## Amino acid carrier protein (agcS) in Acinetobacter baumannii

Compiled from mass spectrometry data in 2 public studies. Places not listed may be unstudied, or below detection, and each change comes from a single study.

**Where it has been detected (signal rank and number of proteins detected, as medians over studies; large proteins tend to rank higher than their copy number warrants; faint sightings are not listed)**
  cultured cells; no. 910 of 2300 (1 study)

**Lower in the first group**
  xanthocillin X-resistant mutants vs wild type [Acinetobacter baumannii ATCC 19606 cells]: 2x (n=4)

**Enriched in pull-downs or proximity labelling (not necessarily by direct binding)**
  1x MIC photoaffinity probe with UV vs DMSO control without probe [Acinetobacter baumannii ATCC 17978 cultures, streptavidin pull-downs after photoaffinity labelling]: quantified only in 1x probe (n=4)
  1x MIC photoaffinity probe with UV vs the same probe without UV [Acinetobacter baumannii ATCC 17978 cultures, streptavidin pull-downs after photoaffinity labelling]: quantified only in 1x probe (n=4)